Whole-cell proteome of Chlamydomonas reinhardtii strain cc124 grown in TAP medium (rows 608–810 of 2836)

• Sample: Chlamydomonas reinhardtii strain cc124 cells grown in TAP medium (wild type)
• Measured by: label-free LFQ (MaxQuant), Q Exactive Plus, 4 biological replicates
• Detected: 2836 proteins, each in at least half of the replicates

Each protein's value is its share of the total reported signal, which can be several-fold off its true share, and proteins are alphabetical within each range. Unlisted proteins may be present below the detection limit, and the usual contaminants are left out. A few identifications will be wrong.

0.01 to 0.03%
Argonaute-like protein___(1 of 2) K11593 - eukaryotic translation initiation factor 2C (ELF2C, AGO) (AGO3); Inner membrane ALBINO3-like protein 2, chloroplastic (ALB3.2); CR074 protein (ANK22); Anaerobiosis-Related protein 1 (ANR1); acclimation of photosynthesis to environment___(1 of 1) PF11016 - Protein of unknown function (DUF2854) (DUF2854) (APE1); Acetylornithine aminotransferase___(1 of 1) 2.6.1.11 - Acetylornithine transaminase / Succinylornithine aminotransferase (ARG9); ADP-ribosylation factor-like protein 3 (ARL3); Mitochondrial F1F0 ATP synthase associated protein 6 (ASA6); aspartate aminotransferase___(1 of 1) K14455 - aspartate aminotransferase, mitochondrial (GOT2) (AST4); Vacuolar ATP synthase subunit A___(1 of 3) K02154 - V-type H+-transporting ATPase subunit a (ATPeV0A, ATP6N) (ATPVA2); Vacuolar ATP synthase subunit C___(1 of 1) K02148 - V-type H+-transporting ATPase subunit C (ATPeV1C, ATP6C) (ATPVC); Vacuolar ATP synthase subunit D___(1 of 1) K02149 - V-type H+-transporting ATPase subunit D (ATPeV1D, ATP6M) (ATPVD2).
Vacuolar ATP synthase subunit H___(1 of 1) K02144 - V-type H+-transporting ATPase subunit H (ATPeV1H) (ATPVH); Acetyl-CoA biotin carboxyl carrier___(1 of 1) K02160 - acetyl-CoA carboxylase biotin carboxyl carrier protein (accB, bccP) (BCC1); Gamma carbonic anhydrase___(1 of 1) PTHR13061//PTHR13061:SF0 - DYNACTIN SUBUNIT P25 // GAMMA CARBONIC ANHYDRASE-LIKE 1, MITOCHONDRIAL-RELATED (CAG2); T-complex protein 1, alpha subunit___(1 of 1) K09493 - T-complex protein 1 subunit alpha (CCT1, TCP1) (CCT1); T-complex protein 1, gamma subunit___(1 of 1) K09495 - T-complex protein 1 subunit gamma (CCT3, TRIC5) (CCT3); T-complex protein 1, delta subunit___(1 of 1) K09496 - T-complex protein 1 subunit delta (CCT4) (CCT4); Conserved in the Green Lineage___(1 of 2) PTHR31407//PTHR31407:SF18 - FAMILY NOT NAMED // PSBP DOMAIN-CONTAINING PROTEIN 4, CHLOROPLASTIC (CGL30); Conserved in the Green Lineage___(1 of 1) PF10674 - Protein of unknown function (DUF2488) (Ycf54) (CGL78); forkhead-associated domain-containing protein___(1 of 1) PTHR23308//PTHR23308:SF29 - NUCLEAR INHIBITOR OF PROTEIN PHOSPHATASE-1 // SUBFAMILY NOT NAMED (CGL86); CHLM; possible oxidoreductase___(1 of 1) 1.14.13.12 - Benzoate 4-monooxygenase / p-hydroxybenzoate hydroxylase (CHLRE_01g000350v5); (1 of 1) 3.4.11.1//3.4.11.5 - Leucyl aminopeptidase / Peptidase S // Prolyl aminopeptidase / Proline iminopeptidase (CHLRE_01g007700v5).
(1 of 1) PTHR23346//PTHR23346:SF7 - TRANSLATIONAL ACTIVATOR GCN1-RELATED // TRANSLATIONAL ACTIVATOR GCN1 (CHLRE_01g015600v5); //unknown protein// (CHLRE_01g054850v5); (1 of 1) PTHR21496//PTHR21496:SF9 - FERREDOXIN-RELATED // SUBFAMILY NOT NAMED (CHLRE_02g093650v5); (1 of 2) K13354 - solute carrier family 25 (peroxisomal adenine nucleotide transporter), member 17 (SLC25A17, PMP34) (CHLRE_02g094250v5); (1 of 1) 6.1.1.21 - Histidine--tRNA ligase / Histidyl-tRNA synthetase (CHLRE_02g142352v5); //unknown protein// (CHLRE_03g145507v5); Chorismate synthase___(1 of 1) 4.2.3.5 - Chorismate synthase / 5-enolpyruvylshikimate-3-phosphate phospholyase (CHLRE_03g145747v5); glutamate-5-semialdehyde dehydrogenase (CHLRE_03g146527v5); (1 of 2) K02838 - ribosome recycling factor (frr, MRRF, RRF) (CHLRE_03g156050v5); (1 of 2) PTHR24096:SF221 - PROTEIN ACS-13, ISOFORM C (CHLRE_03g182050v5); Eukaryotic translation initiation factor 4A3___(1 of 1) K13025 - ATP-dependent RNA helicase (EIF4A3, FAL1) (CHLRE_03g199647v5); (1 of 1) K11718 - UDP-glucose:glycoprotein glucosyltransferase (HUGT) (CHLRE_05g233303v5).
Uncharacterized protein (CHLRE_05g233305v5); (1 of 4) 3.6.3.16 - Arsenite-transporting ATPase / Arsenite-translocating ATPase (CHLRE_05g245158v5); Prephenate dehydratase___(1 of 1) 4.2.1.91 - Arogenate dehydratase / Carboxycyclohexadienyl dehydratase (CHLRE_06g261800v5); (1 of 2) PTHR12652 - PEROXISOMAL BIOGENESIS FACTOR 11 (CHLRE_06g263300v5); Protein Kinase C Binding Protein___(1 of 1) K02503 - histidine triad (HIT) family protein (HINT1, hinT, hit) (CHLRE_06g273000v5); starch synthase (CHLRE_06g282000v5); //unknown protein// (CHLRE_07g321800v5); //unknown protein// (CHLRE_07g326100v5); (1 of 1) PTHR19211//PTHR19211:SF7 - ATP-BINDING TRANSPORT PROTEIN-RELATED // ABC TRANSPORTER-RELATED PROTEIN (CHLRE_07g335400v5); Phosphoprotein phosphatase 2C-related___(1 of 14) KOG0698 - Serine/threonine protein phosphatase (CHLRE_08g365632v5); (1 of 1) PTHR11668:SF240 - SERINE/THREONINE-PROTEIN PHOSPHATASE 2A CATALYTIC SUBUNIT A (CHLRE_09g391023v5); ribose-phosphate diphosphokinase (CHLRE_09g394550v5).
//unknown protein// (CHLRE_09g401900v5); (1 of 1) PF02656//PF03105//PF09359 - Domain of unknown function (DUF202) (DUF202) // SPX domain (SPX) // VTC domain (VTC) (CHLRE_09g402775v5); //unknown protein// (CHLRE_09g406600v5); (1 of 5) PF00536 - SAM domain (Sterile alpha motif) (SAM_1) (CHLRE_10g419950v5); Glycerol-3-phosphate dehydrogenase [NAD(+)] (CHLRE_10g421700v5); (1 of 1) K14792 - rRNA biogenesis protein RRP5 (RRP5, PDCD11) (CHLRE_10g428750v5); (1 of 1) 4.1.1.21 - Phosphoribosylaminoimidazole carboxylase / AIR carboxylase (CHLRE_12g503300v5); SNF2-related DNA/RNA helicase___(1 of 1) PTHR10799:SF691 - MYB DOMAIN-CONTAINING PROTEIN-RELATED (CHLRE_12g508150v5); (1 of 25) PF00293 - NUDIX domain (NUDIX) (CHLRE_12g551800v5); //unknown protein// (CHLRE_12g558600v5); (1 of 1) PTHR24012:SF318 - RNA-BINDING (RRM/RBD/RNP MOTIFS) FAMILY PROTEIN (CHLRE_12g560300v5); (1 of 3) PTHR10338:SF110 - VON WILLEBRAND FACTOR A DOMAIN-CONTAINING PROTEIN 5A (CHLRE_13g589450v5).
Similar to Putative Serine Protease___(1 of 1) K14648 - poly(U)-specific endoribonuclease (ENDOU, PP11) (CHLRE_14g631900v5); (1 of 12) PF02037 - SAP domain (SAP) (CHLRE_15g635650v5); (1 of 2) K03924 - MoxR-like ATPase (moxR) (CHLRE_15g644051v5); (1 of 1) K17530 - doublecortin-like kinase 3 (CHLRE_16g665364v5); (1 of 4) PF00207 - Alpha-2-macroglobulin family (A2M) (CHLRE_16g677205v5); (1 of 2) 5.1.3.15 - Glucose-6-phosphate 1-epimerase (CHLRE_16g677450v5); (1 of 2) 2.4.2.9//2.7.1.48 - Uracil phosphoribosyltransferase / UMP pyrophosphorylase // Uridine kinase / Uridine monophosphokinase (CHLRE_16g681850v5); (1 of 2) 1.6.2.4 - NADPH--hemoprotein reductase / TPNH-cytochrome c reductase (CHLRE_16g683550v5); Acyl-CoA oxidase/dehydrogenase___(1 of 1) PTHR10909:SF11 - ACYL-COENZYME A OXIDASE-LIKE PROTEIN (CHLRE_16g687350v5); related to reticulon___(1 of 1) PTHR10994//PTHR10994:SF71 - RETICULON // RETICULON-LIKE PROTEIN B3 (CHLRE_16g689087v5); (1 of 2) K03260 - translation initiation factor 4G (EIF4G) (CHLRE_17g696250v5); (1 of 1) K15029 - translation initiation factor 3 subunit L (EIF3L) (CHLRE_17g697450v5).
(1 of 1) K01354 - oligopeptidase B (ptrB) (CHLRE_17g697650v5); GPR1/FUN34/YaaH family membrane protein___(1 of 5) PTHR30178 - INNER MEMBRANE PROTEIN YAAH (CHLRE_17g702950v5); //unknown protein// (CHLRE_17g707900v5); //unknown protein// (CHLRE_17g708500v5); (1 of 1) PTHR10681//PTHR10681:SF91 - THIOREDOXIN PEROXIDASE // SUBFAMILY NOT NAMED (CHLRE_17g715500v5); //unknown protein// (CHLRE_17g722750v5); (1 of 1) K12854 - pre-mRNA-splicing helicase BRR2 (SNRNP200, BRR2) (CHLRE_17g744147v5); (1 of 2) K16296 - serine carboxypeptidase-like clade I (CHLRE_17g746597v5); (1 of 1) K01945 - phosphoribosylamine--glycine ligase (purD) (CHLRE_18g749497v5); Citrate synthase, mitochondrial___(1 of 1) PTHR11739:SF8 - CITRATE SYNTHASE, MITOCHONDRIAL (CIS1); ATP-dependent Clp protease proteolytic subunit (clpP); active subunit of the chloroplast ClpP complex___(1 of 3) PTHR10381//PTHR10381:SF24 - ATP-DEPENDENT CLP PROTEASE PROTEOLYTIC SUBUNIT // SUBFAMILY NOT NAMED (CLPP4).
inactive subunit of chloroplast ClpP complex___(1 of 2) PTHR10381//PTHR10381:SF18 - ATP-DEPENDENT CLP PROTEASE PROTEOLYTIC SUBUNIT // SUBFAMILY NOT NAMED (CLPR1); Beta subunit of COP-I complex___(1 of 1) K17302 - coatomer, subunit beta (COPB2, SEC27) (COPB2); Mitochondrial cytochrome c oxidase subunit___(1 of 1) K02267 - cytochrome c oxidase subunit 6b (COX6B) (COX12); Mitochondrial cytochrome c oxidase subunit Vb, 13 kD___(1 of 1) PTHR10122 - CYTOCHROME C OXIDASE SUBUNIT 5B, MITOCHONDRIAL (COX4); Mitochondrial cytochrome c oxidase 11 kD subunit (COX5C); chloroplast processing enzyme___(1 of 1) PTHR11851:SF152 - PROTEIN UCR-2.3 (CPE1); Conserved in the Plant Lineage and Diatoms___(1 of 2) PF07082 - Protein of unknown function (DUF1350) (DUF1350) (CPLD20); Conserved in the Plant Lineage and Diatoms___(1 of 7) PTHR17130 - MITOCHONDRIAL OUTER MEMBRANE PROTEIN 25 (CPLD30); RNA-binding protein C3, CELF family, subunit of CHLAMY1___(1 of 2) K13207 - CUG-BP- and ETR3-like factor (CUGBP, BRUNOL, CELF) (CRB3); Ubiquinol:cytochrome c oxidoreductase cytochrome c1___(1 of 1) K00413 - ubiquinol-cytochrome c reductase cytochrome c1 subunit (CYC1, CYT1, petC) (CYC1); Cytochrome P450, CYP51 superfamily___(1 of 1) 1.14.13.70 - Sterol 14-alpha-demethylase / Obtusufoliol 14-demethylase (CYP51G1); Diaminopimelate epimerase___(1 of 1) 5.1.1.7 - Diaminopimelate epimerase (DAE1).
Flagellar outer arm dynein heavy chain gamma___(1 of 1) PTHR10676//PTHR10676:SF35 - DYNEIN HEAVY CHAIN FAMILY PROTEIN // SUBFAMILY NOT NAMED (DHC15); 3,8-divinyl protochlorophyllide a 8-vinyl reductase, chloroplast precursor___(1 of 1) K19073 - divinyl chlorophyllide a 8-vinyl-reductase (DVR) (DVR1); Translation elongation factor Tu family protein___(1 of 1) K03267 - peptide chain release factor subunit 3 (ERF3, GSPT) (EFG3); Translation elongation factor Tu family protein___(1 of 1) K02358 - elongation factor Tu (tuf, TUFM) (EFG8); Eukaryotic translation initiation factor 2 subunit 1, eIF2-alpha subunit___(1 of 1) K03237 - translation initiation factor 2 subunit 1 (EIF2S1) (EIF2A); Eukaryotic translation initiation factor 3, subunit E___(1 of 1) K03250 - translation initiation factor 3 subunit E (EIF3E, INT6) (EIF3E); Eukaryotic translation initiation factor 3, subunit F___(1 of 1) K03249 - translation initiation factor 3 subunit F (EIF3F) (EIF3F); Eukaryotic translation initiation factor 3, subunit G___(1 of 1) K03248 - translation initiation factor 3 subunit G (EIF3G) (EIF3G); Eukaryotic translation initiation factor 3, subunit H___(1 of 1) K03247 - translation initiation factor 3 subunit H (EIF3H) (EIF3H); Uncharacterized protein (EIF3X); Eukaryotic translation initiation factor 2, beta subunit___(1 of 1) K03238 - translation initiation factor 2 subunit 2 (EIF2S2) (EIF5B3); Eukaryotic release factor___(1 of 1) K03265 - peptide chain release factor subunit 1 (ETF1, ERF1) (ERF1).
plastid acyl-ACP desaturase___(1 of 2) K03921 - acyl- (DESA1) (FAB2); Membrane-associated hydroxyproline-rich glycoprotein 6___(1 of 2) PTHR16861 - GLYCOPROTEIN 38 (FAP113); Lipase Domain Flagellar Associated Protein 12___(1 of 1) 3.1.1.34//3.1.1.79 - Lipoprotein lipase / Diglyceride lipase // Hormone-sensitive lipase / HSL (FAP12); Hydroxyproline-rich Flagellar Associated Protein137___(1 of 5) PTHR16631:SF9 - GLUCAN 1,3-BETA-GLUCOSIDASE (FAP137); Pherophorin-like Flagellar Associated Protein 150___(1 of 70) PF12499 - Pherophorin (DUF3707) (FAP150); Flagellar Associated Protein 186___(1 of 3) PTHR15629 - SH3YL1 PROTEIN (FAP186); Flagellar Associated Protein 310 (FAP310); Flagellar Associated Protein 358___(1 of 2) PTHR24353:SF37 - PROTEIN KINASE DC1-RELATED (FAP358); Flagellar Associated Protein 4___(1 of 1) PTHR11909//PTHR11909:SF154 - CASEIN KINASE-RELATED // PROTEIN KINASE FAMILY PROTEIN (FAP4); FDH2; Plastid division protein___(1 of 1) PTHR30314//PTHR30314:SF12 - CELL DIVISION PROTEIN FTSZ-RELATED // CELL DIVISION PROTEIN FTSZ HOMOLOG 1, CHLOROPLASTIC (FTSZ1); Fumarate hydratase___(1 of 1) 5.3.2.2 - Oxaloacetate tautomerase / Oxaloacetate keto--enol tautomerase (FUM1).
Plastid-localized___(1 of 1) PTHR11649//PTHR11649:SF36 - MSS1/TRME-RELATED GTP-BINDING PROTEIN // FZL (FZL); Gamma-glutamyl hydrolase___(1 of 2) 3.4.19.9 - Gamma-glutamyl hydrolase / Pteroyl-poly-alpha-glutamate hydrolase (GGH2); Geranylgeranyl pyrophosphate synthase, putative chloroplast precursor___(1 of 1) 2.5.1.29 - Geranylgeranyl diphosphate synthase / Geranylgeranyl-PP synthetase (GGPS); Nitrogen regulatory protein PII___(1 of 1) PTHR30115:SF11 - NITROGEN REGULATORY PROTEIN P-II HOMOLOG (GLB1); Glucosidase IIb___(1 of 1) K08288 - protein kinase C substrate 80K-H (PRKCSH) (GLC2B); Glutathione reductase___(1 of 2) 1.8.1.7 - Glutathione-disulfide reductase / NADPH:oxidized-glutathione oxidoreductase (GSR2); GST2; Glycosyltransferase___(1 of 1) K12666 - oligosaccharyltransferase complex subunit alpha (ribophorin I) (OST1, RPN1) (GTR22); Hybrid-cluster protein___(1 of 4) 1.7.99.1 - Hydroxylamine reductase / Hydroxylamine (acceptor) reductase (HCP2); DEAD-box RNA helicase___(1 of 1) PTHR24031//PTHR24031:SF274 - RNA HELICASE // SUBFAMILY NOT NAMED (HEL1); DEAD box ATP-dependent RNA helicase___(1 of 1) PTHR24031:SF155 - DEAD-BOX ATP-DEPENDENT RNA HELICASE 3, CHLOROPLASTIC (HEL65); N-5-phosphoribosyl-ATP transferase___(1 of 1) 2.4.2.17 - ATP phosphoribosyltransferase / Phosphoribosyl-ATP pyrophosphorylase (HIS1).
Imidazole glycerol phosphate synthase___(1 of 1) K01663 - glutamine amidotransferase / cyclase (HIS7) (HIS7); Transcriptional co-activator/nuclease induced by high light___(1 of 2) 3.1.31.1 - Micrococcal nuclease / Micrococcal endonuclease (HLA8); Histone-lysine N-methyltransferase___(1 of 1) PTHR12197//PTHR12197:SF75 - SET AND MYND DOMAIN CONTAINING // HISTONE-LYSINE N-METHYLTRANSFERASE ATXR2 (HLM3); Heme oxygenase___(1 of 1) PTHR35703:SF2 - HEME OXYGENASE 4, CHLOROPLASTIC (HMOX1); Histone H1___(1 of 3) K11275 - histone H1/5 (H1_5) (HON1); Importin beta___(1 of 1) K14293 - importin subunit beta-1 (KPNB1) (IPB1); La protein___(1 of 1) K11090 - lupus La protein (LA, SSB) (LAL1); Isopropylmalate dehydratase, small subunit___(1 of 1) K01704 - 3-isopropylmalate/(R)-2-methylmalate dehydratase small subunit (leuD) (LEU1S); Tryptophan synthase beta subunit___(1 of 1) K01696 - tryptophan synthase beta chain (trpB) (MAA7); Mitochondrial substrate carrier protein___(1 of 3) K15103 - solute carrier family 25 (mitochondrial uncoupling protein), member 8/9 (UCP2_3, SLC25A8_9) (MCP28); Matrix metalloproteinase, gamete lytic enzyme (G-lysin)___(1 of 37) 3.4.24.38 - Gametolysin / Lysin (MMP1); Mitochondrial transcription termination factor___(1 of 13) PF02536 - mTERF (mTERF) (MTT1).
thylakoid NADH dehydrogenase___(1 of 3) K17871 - NADH:ubiquinone reductase (non-electrogenic) (ndh1) (NDA2); Nitrogen-starvation/gametogenesis expressed protein (NSG1); NADH:ubiquinone oxidoreductase 51 kDa subunit___(1 of 1) K03942 - NADH dehydrogenase (ubiquinone) flavoprotein 1 (NDUFV1) (NUO6); NADH:ubiquinone oxidoreductase ND9 subunit___(1 of 1) K03936 - NADH dehydrogenase (ubiquinone) Fe-S protein 3 (NDUFS3) (NUO9); NADH:ubiquinone oxidoreductase 39 kDa subunit___(1 of 1) K03953 - NADH dehydrogenase (ubiquinone) 1 alpha subcomplex subunit 9 (NDUFA9) (NUOA9); Complex I intermediate-associated CIA30 protein, mitochondrial___(1 of 3) PTHR15020//PTHR15020:SF11 - FLAVIN REDUCTASE-RELATED // UPF0659 PROTEIN YMR090W (NUOAF4); O-acetylserine (Thiol)-lyase/cysteine synthase or Cysteine Synthase___(1 of 3) 2.5.1.47 - Cysteine synthase / OAS sulfhydrylase (OASTL4); Oxoglutarate:malate antiporter___(1 of 2) PTHR10283:SF76 - DICARBOXYLATE TRANSPORTER 1, CHLOROPLASTIC (OMT2); Ornithine carbamoyltransferase___(1 of 1) 2.1.3.3 - Ornithine carbamoyltransferase / OTCase (OTC1); Phosphate acetyltransferase___(1 of 2) 2.3.1.8 - Phosphate acetyltransferase / Phosphotransacetylase (PAT1); Proliferating cell nuclear antigen homolog___(1 of 1) K04802 - proliferating cell nuclear antigen (PCNA) (PCN1); Pyruvate decarboxylase___(1 of 1) 4.1.1.1 - Pyruvate decarboxylase / Pyruvic decarboxylase (PDC3).
Prohibitin___(1 of 1) K17081 - prohibitin 2 (PHB2) (PHB1); Pherophorin-chlamydomonas homolog 15___(1 of 70) PF12499 - Pherophorin (DUF3707) (PHC15); 20S proteasome alpha subunit A___(1 of 1) K02730 - 20S proteasome subunit alpha 1 (PSMA6) (POA1); 20S proteasome alpha subunit C___(1 of 1) K02728 - 20S proteasome subunit alpha 3 (PSMA4) (POA3); 20S proteasome alpha subunit G___(1 of 1) K02727 - 20S proteasome subunit alpha 7 (PSMA3) (POA7); Splicing factor, component of the U5 snRNP and of the spliceosome___(1 of 1) K12856 - pre-mRNA-processing factor 8 (PRPF8, PRP8) (PRP8); Chloroplast ribosomal protein L32___(1 of 2) PF01783 - Ribosomal L32p protein family (Ribosomal_L32p) (PRPL32); Chloroplast ribosomal protein S15___(1 of 2) PTHR23321 - RIBOSOMAL PROTEIN S15, BACTERIAL AND ORGANELLAR (PRPS15); Peroxiredoxin___(1 of 3) K03386 - peroxiredoxin (alkyl hydroperoxide reductase subunit C) (PRX7); Cytochrome b559 subunit beta (psbF); PsbP-like protein of thylakoid lumen___(1 of 1) PTHR31407//PTHR31407:SF7 - FAMILY NOT NAMED // PSBP DOMAIN-CONTAINING PROTEIN 5, CHLOROPLASTIC (PSBP6); TruB family RNA pseudouridine synthase___(1 of 1) K11131 - H/ACA ribonucleoprotein complex subunit 4 (DKC1, NOLA4, CBF5) (PUS21).
Pyruvate kinase___(1 of 1) PTHR11817//PTHR11817:SF5 - PYRUVATE KINASE // PYRUVATE KINASE-RELATED (PYK1); Pyruvate kinase___(1 of 3) PTHR11817:SF4 - PYRUVATE KINASE (PYK2); Uridine 5- monophosphate synthase___(1 of 1) 2.4.2.10 - Orotate phosphoribosyltransferase / Orotidylic acid phosphorylase (PYR5); RHM1; RIP1; Fe-S ABC transporter___(1 of 1) K06174 - ATP-binding cassette, sub-family E, member 1 (ABCE1) (RLI1); Large ribosomal subunit protein uL16c (rpl16); Cytosolic 80S ribosomal protein L31___(1 of 1) K02910 - large subunit ribosomal protein L31e (RP-L31e, RPL31) (RPL31); Cytosolic 80S ribosomal protein L37a___(1 of 1) K02921 - large subunit ribosomal protein L37Ae (RP-L37Ae, RPL37A) (RPL37A); Ribosomal protein L38___(1 of 1) K02923 - large subunit ribosomal protein L38e (RP-L38e, RPL38) (RPL38); 26S proteasome regulatory subunit___(1 of 1) K03037 - 26S proteasome regulatory subunit N7 (PSMD6, RPN7) (RPN7); Large ribosomal subunit protein P1 (RPP1).
26S proteasome regulatory subunit___(1 of 1) K03064 - 26S proteasome regulatory subunit T4 (PSMC6, RPT4) (RPT4); Iron-sulfur subunit of mitochondrial succinate dehydrogenase___(1 of 1) K00235 - succinate dehydrogenase (ubiquinone) iron-sulfur subunit (SDHB, SDH2) (SDH2); Succinate dehydrogenase subunit b560___(1 of 1) K00236 - succinate dehydrogenase (ubiquinone) cytochrome b560 subunit (SDHC, SDH3) (SDH3); SEC61-alpha subunit of ER-translocon___(1 of 1) K10956 - protein transport protein SEC61 subunit alpha (SEC61A) (SEC61A); Serine/arginine-rich pre-mRNA splicing factor___(1 of 2) K12890 - splicing factor, arginine/serine-rich 1/9 (SFRS1_9) (SRS1); Iron-sulfur cluster assembly protein___(1 of 1) PTHR30508:SF1 - UPF0051 PROTEIN ABCI8, CHLOROPLASTIC-RELATED (SUFB); Iron-sulfur cluster assembly protein___(1 of 1) K09013 - Fe-S cluster assembly ATP-binding protein (sufC) (SUFC); Rieske [2Fe-2S] domain, putative, chloroplast location proposed___(1 of 1) PTHR21496:SF0 - RIESKE DOMAIN-CONTAINING PROTEIN (TEF5); TOC75; 40 kDa translocon at mitochondrial outer envelope membrane___(1 of 1) K11518 - mitochondrial import receptor subunit TOM40 (TOM40) (TOM40); EF-Hand domain-containing thioredoxin___(1 of 1) PTHR10891//PTHR10891:SF569 - EF-HAND CALCIUM-BINDING DOMAIN CONTAINING PROTEIN // SUBFAMILY NOT NAMED (TRX14); Phenylalanyl-tRNA synthetase___(1 of 1) K01890 - phenylalanyl-tRNA synthetase beta chain (FARSB, pheT) (TSF1).
Phenylalanyl-tRNA synthetase___(1 of 1) PTHR11538//PTHR11538:SF41 - PHENYLALANYL-TRNA SYNTHETASE // PHENYLALANINE--TRNA LIGASE, MITOCHONDRIAL (TSF2); TSM1; Glutaminyl-tRNA synthetase___(1 of 1) 6.1.1.18 - Glutamine--tRNA ligase / Glutaminyl-tRNA synthetase (TSQ1); Seryl-tRNA(Sec) synthetase___(1 of 1) PTHR11778//PTHR11778:SF7 - SERYL-TRNA SYNTHETASE // SERINE--TRNA LIGASE, CYTOPLASMIC (TSS2); Threonyl-tRNA synthetase___(1 of 1) PTHR11451//PTHR11451:SF32 - TRNA SYNTHETASE-RELATED // THREONYL-TRNA SYNTHETASE / THREONINE--TRNA LIGASE-RELATED (TST2); Valyl-tRNA synthetase___(1 of 1) PTHR11946//PTHR11946:SF5 - ISOLEUCYL, LEUCYL, TYROSYL, VALYL AND METHIONYL-TRNA SYNTHETASES // VALYL-TRNA SYNTHETASE, ISOFORM A (TSV2); mitochondrial uncoupling protein___(1 of 1) PTHR24089//PTHR24089:SF200 - FAMILY NOT NAMED // MITOCHONDRIAL UNCOUPLING PROTEIN 1 (UCP1); UDP-glucose pyrophosphorylase___(1 of 1) K00963 - UTP--glucose-1-phosphate uridylyltransferase (UGP2, galU, galF) (UGP1); //unknown protein// (ULP1); GTP-binding protein YPTC1 (YPTC1); Zeta-carotene desaturase___(1 of 1) 1.3.5.6 - 9,9-di-cis-zeta-carotene desaturase / Zeta-carotene desaturase (ZDS1).